Title: Nucleic acid-binding, OB-fold-like protein (SDP) in Arabidopsis thaliana

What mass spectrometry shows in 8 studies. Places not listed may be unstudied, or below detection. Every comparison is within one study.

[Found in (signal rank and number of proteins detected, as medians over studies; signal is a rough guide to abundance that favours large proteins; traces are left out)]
• rosette: rank 1000 of 1600 (1 study)
• seedling: rank 1700 of 3800 (5 studies, 180 to 2100)
• leaf: rank 2300 of 3700 (1 study)

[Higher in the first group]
• proUBQ10::sfGFP-MfnG (OMY-producing) vs wild type — shoots of 14-day-old Arabidopsis thaliana seedlings grown on MS Gelzan plates — 1.6-fold (n=3)

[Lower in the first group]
• lincomycin vs untreated, in Col-0 — 6-day-old Arabidopsis thaliana Col-0 seedlings — 5.7-fold (n=3)
• lincomycin vs untreated, in gun1-102 mutant — 6-day-old Arabidopsis thaliana gun1-102 mutant seedlings — 2.9-fold (n=3)
• var1-1 mutant vs wild type, under cold stress at 12 °C — whole Arabidopsis thaliana plants — 2-fold (n=3)